Title: Saccharomyces cerevisiae COA3 – Cytochrome c oxidase assembly factor 3, mitochondrial

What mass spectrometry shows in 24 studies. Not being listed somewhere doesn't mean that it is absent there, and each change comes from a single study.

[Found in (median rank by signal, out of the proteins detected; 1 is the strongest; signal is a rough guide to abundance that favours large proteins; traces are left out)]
  cultured cells	no. 1700 of 3800 (17 studies, middle half 1400 to 2200)

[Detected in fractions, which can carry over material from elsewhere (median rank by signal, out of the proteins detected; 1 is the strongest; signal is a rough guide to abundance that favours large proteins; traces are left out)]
  cultured cells, mitochondria	no. 340 of 2900 (4 studies, 120 to 790)
  cultured cells, 3,000 g pellet	no. 880 of 3900 (1 study)
  cultured cells, 1,000 g pellet	no. 960 of 3900 (1 study)

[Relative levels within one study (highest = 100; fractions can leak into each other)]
  fractions of cultured cells: 3,000 g pellet 100, 1,000 g pellet 87, 6,000 g pellet 31

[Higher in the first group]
  whole cells of Saccharomyces cerevisiae strain BY4741 | oleate vs glucose as carbon source | 2.3× (n=4)

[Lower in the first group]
  Saccharomyces cerevisiae P1 strain colonies grown 4 days on GMA medium | whi2 deletion vs wild type | 1.5× (n=3)
  clarified lysate of Saccharomyces cerevisiae BY4742 cells from log-phase culture | desiccated and rehydrated soluble fraction vs total lysate | quantified only in total lysate (n=3)

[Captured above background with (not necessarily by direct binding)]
  Psd1-His containing complexes from mitochondria of Saccharomyces cerevisiae | Psd1-His vs untagged wild type | 4.2× (n=4)